## Ssbp1 (Single-stranded DNA-binding protein, mitochondrial), Mus musculus [Q9CYR0] (entries 1 to 190 of 381)

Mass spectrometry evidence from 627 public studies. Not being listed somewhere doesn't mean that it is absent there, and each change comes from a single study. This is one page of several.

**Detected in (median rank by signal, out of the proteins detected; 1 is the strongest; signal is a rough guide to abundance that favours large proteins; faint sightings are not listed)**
* hematopoietic progenitor cells — rank 450 of 6600 (1 study)
* type II pneumocytes — rank 240 of 1600 (1 study)
* pancreatic cancer cells — rank 590 of 7100 (1 study)
* hepatoma cells — rank 750 of 8600 (1 study)
* kidney tubules — rank 720 of 6100 (2 studies, 620 to 830)
* marginal zone B cells — rank 730 of 4900 (1 study)
* splenic marginal zone B cells — rank 730 of 4900 (1 study)
* intestinal crypts — rank 660 of 3800 (2 studies, 200 to 1100)
* splenic red pulp macrophages — rank 870 of 6400 (1 study)
* MH22a cells — rank 860 of 6300 (1 study)
* BMA3.1A7 cells — rank 810 of 5500 (1 study)
* left ventricle — rank 770 of 4800 (5 studies, 390 to 1300)
* EpH4 cells — rank 480 of 1800 (1 study)
* N9 microglia — rank 920 of 6300 (1 study)
* heart infarct border zone — rank 630 of 2900 (1 study)
* sperm — rank 780 of 4200 (3 studies, 650 to 2800)
* primary myoblasts — rank 860 of 5000 (2 studies, 750 to 980)
* J774A.1 cells — rank 940 of 5900 (1 study)
* pancreatic islets — rank 1000 of 7200 (4 studies, 940 to 1900)
* IMG microglial cells — rank 1100 of 7700 (2 studies, 960 to 1300)
* RAW264.7 cells — rank 900 of 4900 (5 studies, 500 to 3200)
* cancer-associated fibroblasts — rank 960 of 5500 (1 study)
* prostate — rank 720 of 3100 (2 studies, 560 to 880)
* NSC-34 cells — rank 1000 of 6300 (1 study)
* Purkinje cells — rank 670 of 2600 (1 study)
* cortical GFP-negative cells — rank 820 of 3900 (2 studies, 340 to 1300)
* MEF cells — rank 950 of 5100 (1 study)
* oocytes and preimplantation embryos — rank 680 of 2600 (1 study)
* skeletal muscle fibers — rank 570 of 1800 (1 study)
* CD8+ T cells — rank 1100 of 6500 (11 studies, middle half 800 to 1600)
* immortalized bone marrow-derived macrophages — rank 790 of 3500 (3 studies, 790 to 820)
* intestinal epithelial cells — rank 1200 of 7300 (1 study)
* pluripotent stem cells — rank 1100 of 7000 (1 study)
* KP-1 cells — rank 830 of 3600 (1 study)
* inhibitory forebrain neurons — rank 870 of 3800 (1 study)
* mini-oocytes — rank 1100 of 6000 (1 study)
* thoracic aorta — rank 1300 of 7900 (1 study)
* peritoneal macrophages — rank 1200 of 6800 (1 study)
* morula — rank 970 of 4300 (2 studies, 680 to 1300)
* gastruloids — rank 1100 of 5000 (1 study)
* right ventricle — rank 1100 of 4800 (4 studies, 420 to 1500)
* embryonic stem cells — rank 1100 of 4900 (26 studies, middle half 840 to 1300)
* hepatocytes — rank 980 of 3900 (5 studies, 630 to 1800)
* B cells — rank 1200 of 6000 (3 studies, 1200 to 2900)
* Hepa 1-6 cells — rank 1300 of 6100 (2 studies, 810 to 1700)
* left atrium — rank 1200 of 5300 (2 studies, 370 to 2000)
* natural killer cells — rank 1100 of 4600 (2 studies, 620 to 1600)
* intestine — rank 1300 of 6000 (4 studies, 820 to 2400)
* back skin dermis — rank 740 of 1900 (1 study)
* right atrium — rank 1300 of 5500 (2 studies, 380 to 2200)
* stomach — rank 1500 of 8000 (2 studies, 1500 to 1600)
* spermatogonia — rank 1300 of 5900 (2 studies, 830 to 1800)
* jejunum — rank 1300 of 5400 (3 studies, 990 to 1800)
* KPK cells — rank 1100 of 3700 (1 study)
* blastocyst — rank 1200 of 4300 (4 studies, 850 to 1600)
* CD4+ T cells — rank 1400 of 6600 (8 studies, middle half 1100 to 1500)
* BV-2 cells — rank 1400 of 6100 (4 studies, 1000 to 2200)
* leukemia stem cells — rank 1400 of 6100 (2 studies, 1100 to 1700)
* late 2-cell embryo — rank 1300 of 5200 (2 studies, 1100 to 1500)
* induced regulatory T cells — rank 1100 of 3800 (1 study)
* muscle-tendon junction — rank 1100 of 3400 (1 study)
* neural stem cells — rank 1400 of 6000 (2 studies, 250 to 2600)
* naive CD8+ T cells — rank 1300 of 4700 (2 studies, 1100 to 1400)
* Hoxb8-derived macrophages — rank 1300 of 5100 (2 studies, 960 to 1700)
* microglia — rank 1400 of 6000 (9 studies, middle half 1100 to 1700)
* lung fibroblasts — rank 1600 of 7100 (1 study)
* spinal cord macrophages — rank 1700 of 8400 (1 study)
* head — rank 1400 of 5800 (1 study)
* C2C12 cells — rank 1500 of 6100 (2 studies, 1300 to 1600)
* pancreas — rank 1600 of 7400 (2 studies, 1500 to 1800)
* posterior presomitic mesoderm — rank 1600 of 7400 (1 study)
* soleus muscle — rank 1300 of 4500 (6 studies, 540 to 1700)
* late 1-cell embryo — rank 1400 of 5200 (2 studies, 1200 to 1600)
* brown adipose tissue — rank 1300 of 4500 (10 studies, middle half 1000 to 1400)
* bone marrow-derived macrophages — rank 1500 of 6100 (9 studies, middle half 1000 to 3000)
* dorsal root ganglion — rank 1800 of 8800 (2 studies, 1800 to 1900)
* gastrocnemius muscle — rank 1200 of 4100 (3 studies, 1100 to 1700)
* retinal progenitor cells — rank 1300 of 4700 (1 study)
* liver-recruited macrophages — rank 1300 of 4600 (1 study)
* Neuro-2a cells — rank 1200 of 3500 (3 studies, 1100 to 1200)
* pancreatic beta cells — rank 1000 of 2700 (2 studies, 120 to 1900)
* LM3 cells — rank 1500 of 5800 (1 study)
* MII oocytes — rank 1400 of 5200 (2 studies, 1200 to 1700)
* ML-1 cells — rank 1700 of 7000 (1 study)
* C2C12 myotubes — rank 1200 of 3600 (3 studies, 700 to 1400)
* anterior presomitic mesoderm — rank 1700 of 7500 (1 study)
* intestinal organoids — rank 1400 of 4600 (3 studies, 1300 to 1500)
* GT1-7 cells — rank 1200 of 3700 (1 study)
* tenocytes — rank 1600 of 6200 (1 study)
* spleen B cells — rank 1600 of 5900 (2 studies, 1400 to 1700)
* ear dermis — rank 910 of 2000 (1 study)
* heart left ventricle — rank 1000 of 2500 (6 studies, 500 to 1500)
* AML12 cells — rank 1300 of 4100 (3 studies, 1100 to 2500)
* primary hepatocytes — rank 1500 of 4900 (2 studies, 1100 to 1800)
* somites — rank 1800 of 7500 (1 study)
* heart — rank 1300 of 3600 (33 studies, middle half 730 to 1400)
* mast cells — rank 1700 of 6600 (1 study)
* spleen — rank 1800 of 6800 (10 studies, middle half 1300 to 2000)
* NIH-3T3 cells — rank 1400 of 4600 (8 studies, middle half 1100 to 1500)
* cultured microglia — rank 1800 of 7000 (1 study)
* immortalized macrophages — rank 1300 of 3400 (2 studies, 470 to 2100)
* pre-B cells — rank 1200 of 3000 (2 studies, 590 to 1800)
* small intestine epithelium — rank 1400 of 4200 (2 studies, 1100 to 1700)
* embryonic cerebral cortex — rank 1700 of 6200 (2 studies, 1600 to 1800)
* cardiomyocytes — rank 930 of 1800 (3 studies, 840 to 1300)
* paw skin — rank 1800 of 6900 (2 studies, 1700 to 1900)
* full-grown oocytes — rank 1400 of 3800 (2 studies, 1000 to 1700)
* ovary — rank 1700 of 5900 (1 study)
* pancreatic epithelial cells — rank 1600 of 5400 (1 study)
* trachea — rank 800 of 1300 (1 study)
* tibialis anterior muscle — rank 1200 of 3000 (1 study)
* proximal colon — rank 1800 of 5900 (1 study)
* renal proximal tubule cells — rank 1000 of 2000 (1 study)
* olfactory bulb — rank 1400 of 3600 (3 studies, 1300 to 2000)
* B16 cells — rank 1700 of 5600 (1 study)
* embryonic fibroblasts — rank 1800 of 6400 (19 studies, middle half 1600 to 2200)
* distal colon — rank 1800 of 6000 (1 study)
* LLC cells — rank 1700 of 5500 (1 study)
* adipose tissue — rank 1900 of 6500 (1 study)
* gastric epithelial cells — rank 1600 of 4400 (1 study)
* circle of Willis — rank 1500 of 4000 (1 study)
* thymus — rank 2100 of 7800 (3 studies, 1900 to 2500)
* osteoclasts — rank 1400 of 3400 (1 study)
* kidney — rank 1700 of 5200 (22 studies, middle half 1400 to 2100)
* reprogrammed hepatocytes — rank 1500 of 3800 (1 study)
* 3T3-L1 adipocytes — rank 1100 of 2200 (1 study)
* diaphragm — rank 1900 of 6100 (1 study)
* skeletal muscle — rank 1400 of 3300 (13 studies, middle half 1100 to 1500)
* cortical astrocytes — rank 1900 of 6500 (1 study)
* blood myeloid cells — rank 1900 of 6000 (1 study)
* ileum — rank 1900 of 6100 (1 study)
* cortical neurons — rank 1900 of 5800 (6 studies, 1000 to 3300)
* aortic root — rank 1200 of 2400 (1 study)
* CGR8 cells — rank 1900 of 6000 (1 study)
* gonadal white adipocytes — rank 2200 of 7600 (1 study)
* cardiac outflow tract — rank 2000 of 6200 (1 study)
* oocytes — rank 1500 of 3600 (4 studies, 310 to 3200)
* liver — rank 1800 of 5100 (73 studies, middle half 1400 to 2200)
* subcutaneous adipose tissue — rank 2000 of 6200 (2 studies, 1900 to 2100)
* lacrimal gland — rank 960 of 1500 (1 study)
* visceral adipose tissue — rank 2000 of 6300 (2 studies)
* Hoxb8 progenitor cells — rank 1700 of 4800 (1 study)
* subcutaneous white adipose tissue — rank 2100 of 6900 (2 studies, 2100 to 2200)
* Th17 cells — rank 1700 of 4600 (2 studies, 1600 to 1900)
* neuroblastoma tumor — rank 2400 of 8200 (2 studies, 1500 to 3300)
* cortical cultures — rank 1400 of 2700 (2 studies, 690 to 2000)
* blood progenitor cells — rank 2400 of 8300 (1 study)
* embryo — rank 1900 of 5400 (2 studies, 1500 to 2400)
* naive CD4+ T cells — rank 1600 of 3500 (2 studies, 1400 to 1800)
* femur — rank 2100 of 6200 (1 study)
* peritoneal exudate cells — rank 1900 of 4700 (1 study)
* activated B cells — rank 2400 of 7800 (2 studies, 1800 to 2900)
* primary neurons — rank 2600 of 9200 (1 study)
* testis — rank 2000 of 5500 (8 studies, middle half 1800 to 2500)
* pulmonary artery smooth muscle cells — rank 1300 of 2200 (1 study)
* muscle stem cells — rank 2100 of 5900 (2 studies)
* reticulocytes — rank 1400 of 2500 (1 study)
* cecum — rank 1800 of 4200 (1 study)
* quadriceps muscle — rank 1600 of 3100 (3 studies, 1100 to 1700)
* lung — rank 2000 of 5000 (14 studies, middle half 1900 to 2400)
* cultured hippocampal neurons — rank 1900 of 4400 (1 study)
* aorta — rank 1800 of 4000 (4 studies, 960 to 2400)
* sublingual gland — rank 1800 of 3900 (1 study)
* Hoxb8-derived neutrophils — rank 1800 of 3900 (1 study)
* cerebellum — rank 1700 of 3500 (6 studies, 1500 to 2300)
* monocytic MDSCs — rank 1200 of 1900 (1 study)
* bone marrow-derived dendritic cells — rank 1600 of 2900 (2 studies, 1400 to 1700)
* γδT17 cells — rank 2300 of 6100 (1 study)
* cortical neurons (Mus musculus with West Nile virus) — rank 2000 of 4800 (1 study)
* bone marrow pro/pre-B cells — rank 1900 of 4200 (1 study)
* colon epithelium (Mus musculus with Citrobacter rodentium) — rank 2300 of 6300 (1 study)
* retina — rank 2000 of 4500 (9 studies, middle half 1500 to 2200)
* brain endothelial cells — rank 1900 of 4300 (5 studies, 1600 to 3400)
* fibroblasts — rank 2400 of 6400 (2 studies, 2200 to 2500)
* Pfa1 cells — rank 1900 of 4100 (1 study)
* forearm bone — rank 2400 of 6400 (1 study)
* kidney glomerulus — rank 2800 of 8800 (1 study)
* Th2 cells — rank 2500 of 7200 (2 studies, 1500 to 3500)
* CT26 cells — rank 1400 of 2100 (1 study)
* lymph node T cells — rank 2500 of 7000 (1 study)
* pelvis — rank 2300 of 6100 (1 study)
* alveolar macrophages — rank 1900 of 4000 (1 study)
* cerebral cortex — rank 2400 of 6300 (9 studies, middle half 2100 to 3100)
* preCFU-E bone marrow progenitors — rank 2000 of 4400 (1 study)
* colon — rank 2000 of 4400 (6 studies, 1400 to 2500)
* epididymal white adipose tissue — rank 2200 of 5500 (4 studies, 2100 to 2700)
* triceps brachii muscle — rank 1400 of 2000 (1 study)
* Ba/F3 cells — rank 2200 of 5300 (2 studies, 2200 to 2300)
* nucleus accumbens — rank 2200 of 5400 (1 study)
* prefrontal cortex — rank 2300 of 5600 (4 studies, 1400 to 3300)